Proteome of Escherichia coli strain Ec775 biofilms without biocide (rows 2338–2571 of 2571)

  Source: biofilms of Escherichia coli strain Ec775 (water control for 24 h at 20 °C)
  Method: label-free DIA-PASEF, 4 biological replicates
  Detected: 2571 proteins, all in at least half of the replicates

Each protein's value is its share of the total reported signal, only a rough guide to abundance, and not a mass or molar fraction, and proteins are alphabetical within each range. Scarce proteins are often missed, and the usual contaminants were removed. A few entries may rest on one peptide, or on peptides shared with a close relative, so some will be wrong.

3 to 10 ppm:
  acpH Acyl carrier protein phosphodiesterase
  acpS Holo-[acyl-carrier-protein] synthase
  ade Adenine deaminase
  aer Aerotaxis receptor
  agaV N-acetylgalactosamine-specific phosphotransferase enzyme IIB component 2
  ampG Anhydromuropeptide permease
  appY HTH-type transcriptional regulator AppY
  araB Ribulokinase
  argI Ornithine carbamoyltransferase subunit I
  aroP Aromatic amino acid transport protein AroP
  ascG HTH-type transcriptional regulator AscG
  atoS Signal transduction histidine-protein kinase AtoS
  betT High-affinity choline transport protein
  bolA DNA-binding transcriptional regulator BolA
  borD Prophage lipoprotein Bor homolog
  caiF Transcriptional activatory protein CaiF
  ccp Cytochrome c peroxidase Ccp
  citX Apo-citrate lyase phosphoribosyl-dephospho-CoA transferase
  coaE Dephospho-CoA kinase
  crfC Clamp-binding protein CrfC
  cvpA Colicin V production protein
  cybB Superoxide oxidase CybB
  cynR HTH-type transcriptional regulator CynR
  cysZ Sulfate transporter CysZ
  dgcM Diguanylate cyclase DgcM
  diaA DnaA initiator-associating protein DiaA
  dpiB Sensor histidine kinase DpiB
  dsbD Thiol:disulfide interchange protein DsbD
  emrB Multidrug export protein EmrB
  endA Endonuclease-1
  exuT Hexuronate transporter
  fdnH Formate dehydrogenase, nitrate-inducible, iron-sulfur subunit
  fhuD Iron(3+)-hydroxamate-binding protein FhuD
  fhuE Hydroxamate siderophore receptor FhuE
  flhA Flagellar biosynthesis protein FlhA
  fliF Flagellar M-ring protein
  fliS Flagellar secretion chaperone FliS
  fsaB Fructose-6-phosphate aldolase 2
  ftnB Bacterial non-heme ferritin-like protein
  ftsB Cell division protein FtsB
  ftsL Cell division protein FtsL
  ftsW Probable peptidoglycan glycosyltransferase FtsW
  gcl Glyoxylate carboligase
  gfcB Uncharacterized lipoprotein GfcB
  glcC Glc operon transcriptional activator
  grxA Glutaredoxin 1
  gsiC Glutathione transport system permease protein GsiC
  guaD Guanine deaminase
  hiuH 5-hydroxyisourate hydrolase
  holD DNA polymerase III subunit psi
  hprS Sensor histidine kinase HprS
  hybE Hydrogenase-2 operon protein HybE
  hydN Electron transport protein HydN
  hyi Hydroxypyruvate isomerase
  insL1/insL2/insL3 Putative transposase InsL for insertion sequence element IS186A
  lhgD L-2-hydroxyglutarate dehydrogenase
  maa Maltose O-acetyltransferase
  manB Phosphomannomutase
  manC Mannose-1-phosphate guanylyltransferase
  mdaB NADPH:quinone oxidoreductase MdaB
  mdfA Multidrug transporter MdfA
  mdtG Multidrug resistance protein MdtG
  menF Isochorismate synthase MenF
  metI D-methionine transport system permease protein MetI
  mhpC 2-hydroxy-6-oxononadienedioate/2-hydroxy-6-oxononatrienedioate hydrolase
  mhpR DNA-binding transcriptional activator MhpR
  mltD Membrane-bound lytic murein transglycosylase D
  mntP Probable manganese efflux pump MntP
  mtr Tryptophan-specific transport protein
  nadA Quinolinate synthase
  narJ Nitrate reductase molybdenum cofactor assembly chaperone NarJ
  paaJ 3-oxoadipyl-CoA/3-oxo-5,6-dehydrosuberyl-CoA thiolase
  pdeC Probable cyclic di-GMP phosphodiesterase PdeC
  pdeR Cyclic di-GMP phosphodiesterase PdeR
  pgpB Phosphatidylglycerophosphatase B
  phnP Phosphoribosyl 1,2-cyclic phosphate phosphodiesterase
  preT NAD-dependent dihydropyrimidine dehydrogenase subunit PreT
  priC Replication restart protein PriC
  proY Proline-specific permease ProY
  prpR Propionate catabolism operon regulatory protein
  radD Putative DNA repair helicase RadD
  rbbA Ribosome-associated ATPase
  rcdA HTH-type transcriptional regulator RcdA
  rcnR Transcriptional repressor RcnR
  rimK Ribosomal protein bS6--L-glutamate ligase
  rlmC 23S rRNA (uracil(747)-C(5))-methyltransferase RlmC
  rmuC DNA recombination protein RmuC
  rsxB Ion-translocating oxidoreductase complex subunit B
  rutR HTH-type transcriptional regulator RutR
  satP Succinate-acetate/proton symporter SatP
  ssuD Alkanesulfonate monooxygenase
  stpA DNA-binding protein StpA
  tdcB L-threonine dehydratase catabolic TdcB
  tdcC Threonine/serine transporter TdcC
  thiQ Thiamine import ATP-binding protein ThiQ
  thpR RNA 2',3'-cyclic phosphodiesterase
  torZ Trimethylamine-N-oxide reductase 2
  trmO tRNA (adenine(37)-N6)-methyltransferase
  ubiU Ubiquinone biosynthesis protein UbiU
  ulaD 3-keto-L-gulonate-6-phosphate decarboxylase UlaD
  ulaR HTH-type transcriptional regulator UlaR
  uspB Universal stress protein B
  vsr DNA mismatch endonuclease Vsr
  wcaK Colanic acid biosynthesis protein WcaK
  wzc Tyrosine-protein kinase wzc
  yadE Uncharacterized protein YadE
  yadS UPF0126 inner membrane protein YadS
  yaeP UPF0253 protein YaeP
  ybaE Uncharacterized protein YbaE
  ybbY Putative purine permease YbbY
  ybiO Moderate conductance mechanosensitive channel YbiO
  ycaM Inner membrane transporter YcaM
  ycgV Probable autotransporter YcgV
  ychO Uncharacterized protein YchO
  yciB Inner membrane-spanning protein YciB
  yciC UPF0259 membrane protein YciC
  ydbH Probable phospholipid transport protein YdbH
  ydbL Probable chaperone-like protein YdbL
  ydcC H repeat-associated putative transposase YdcC
  ydiN Inner membrane transport protein YdiN
  ydjH Uncharacterized sugar kinase YdjH
  ydjJ Uncharacterized zinc-type alcohol dehydrogenase-like protein YdjJ
  ydjL Uncharacterized zinc-type alcohol dehydrogenase-like protein YdjL
  yebQ Uncharacterized transporter YebQ
  yecE UPF0759 protein YecE
  yeeA Inner membrane protein YeeA
  yegD Uncharacterized chaperone protein YegD
  yegU Uncharacterized protein YegU
  yeiW UPF0153 protein YeiW
  yejB Inner membrane ABC transporter permease protein YejB
  yfhL Ferredoxin YfhL
  ygcE Uncharacterized sugar kinase YgcE
  ygcU Uncharacterized FAD-linked oxidoreductase YgcU
  ygjP UTP pyrophosphatase
  yhdX Putative amino-acid ABC transporter permease protein YhdX
  yheT Putative esterase YheT
  yhfK Uncharacterized protein YhfK
  yhgE Uncharacterized protein YhgE
  yhjC Uncharacterized HTH-type transcriptional regulator YhjC
  yicI Alpha-xylosidase
  yidE Putative transport protein YidE
  yieE Uncharacterized protein YieE
  yigA Uncharacterized protein YigA
  yigZ IMPACT family member YigZ
  yihG 1-acylglycerol-3-phosphate O-acyltransferase YihG
  yihL Uncharacterized HTH-type transcriptional regulator YihL
  yjcZ Uncharacterized protein YjcZ
  yjjG Pyrimidine 5'-nucleotidase YjjG
  ykgO Large ribosomal subunit protein bL36B
  ynbE Outer membrane lipoprotein YnbE
  yneG Uncharacterized protein YneG
  ynfD Uncharacterized protein YnfD
  ynfM Inner membrane transport protein YnfM
  yobD UPF0266 membrane protein YobD
  yobH Uncharacterized protein YobH
  yodB Cytochrome b561 homolog 1
  ypdC Uncharacterized HTH-type transcriptional regulator YpdC
  ypeB Uncharacterized protein YpeB
  ypfG Uncharacterized protein YpfG
  yqeB Uncharacterized protein YqeB
  yqiB Uncharacterized protein YqiB
  zapB Cell division protein ZapB
  zapC Cell division protein ZapC
  zraR Transcriptional regulatory protein ZraR

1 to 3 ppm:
  atoC Regulatory protein AtoC
  cof HMP-PP phosphatase
  elfG Uncharacterized fimbrial-like protein ElfG
  eutJ Ethanolamine utilization protein EutJ
  feaB Phenylacetaldehyde dehydrogenase
  fliI Flagellum-specific ATP synthase
  fliK Flagellar hook-length control protein
  frdD Fumarate reductase subunit D
  fryB PTS system fructose-like EIIB component 1
  gabP Gamma-aminobutyric acid permease
  garK Glycerate 2-kinase
  gudP Probable galactarate/D-glucarate transporter GudP
  hcaT Probable 3-phenylpropionic acid transporter
  hisQ Histidine/lysine/arginine/ornithine transport system permease protein HisQ
  ilvG Acetolactate synthase isozyme 2 large subunit
  iscX Protein IscX
  kgtP Alpha-ketoglutarate permease
  marR Multiple antibiotic resistance protein MarR
  mdtB Multidrug resistance protein MdtB
  napG Ferredoxin-type protein NapG
  nikE Nickel import ATP-binding protein NikE
  pdeL Cyclic di-GMP phosphodiesterase PdeL
  potC Spermidine/putrescine transport system permease protein PotC
  recO DNA repair protein RecO
  rhmA 2-keto-3-deoxy-L-rhamnonate aldolase
  rhtA Threonine/homoserine exporter RhtA
  rpmI Large ribosomal subunit protein bL35
  rsmJ Ribosomal RNA small subunit methyltransferase J
  sgcQ Putative sgc region protein SgcQ
  sgcX Putative aminopeptidase SgcX
  sgrR HTH-type transcriptional regulator SgrR
  soxR Redox-sensitive transcriptional activator SoxR
  ssuA Putative aliphatic sulfonates-binding protein
  thiD Hydroxymethylpyrimidine/phosphomethylpyrimidine kinase
  viaA Regulatory protein ViaA
  wza Putative polysaccharide export protein Wza
  xynR HTH-type transcriptional regulator XynR
  yafO mRNA interferase toxin YafO
  ybhN Inner membrane protein YbhN
  yccM Putative electron transport protein YccM
  ydeN Uncharacterized sulfatase YdeN
  ydgK Inner membrane protein YdgK
  yebG Uncharacterized protein YebG
  yfbV UPF0208 membrane protein YfbV
  yfiC tRNA1(Val) (adenine(37)-N6)-methyltransferase
  yggC Uncharacterized protein YggC
  yhdY Inner membrane amino-acid ABC transporter permease protein YhdY
  yhhJ Inner membrane transport permease YhhJ
  yhjV Inner membrane transport protein YhjV
  yidD Putative membrane protein insertion efficiency factor
  ykgG Uncharacterized protein YkgG
  ypdI Uncharacterized lipoprotein YpdI
  yphF ABC transporter periplasmic-binding protein YphF
  yrbL Uncharacterized protein YrbL
  ytfE Iron-sulfur cluster repair protein YtfE

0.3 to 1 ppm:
  ada Bifunctional transcriptional activator/DNA repair enzyme Ada
  artM Arginine ABC transporter permease protein ArtM
  chbB PTS system N,N'-diacetylchitobiose-specific EIIB component
  cho Excinuclease cho
  dgoA 2-dehydro-3-deoxy-6-phosphogalactonate aldolase
  fhuB Iron(3+)-hydroxamate import system permease protein FhuB
  hybB Probable Ni/Fe-hydrogenase 2 b-type cytochrome subunit
  nirC Nitrite transporter NirC
  potH Putrescine transport system permease protein PotH
  tdcD Propionate kinase
  ugpE sn-glycerol-3-phosphate transport system permease protein UgpE
  wcaA Putative colanic acid biosynthesis glycosyl transferase WcaA
  yfcC Putative basic amino acid antiporter YfcC

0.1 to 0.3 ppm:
  pspD Phage shock protein D
  yphC Uncharacterized zinc-type alcohol dehydrogenase-like protein YphC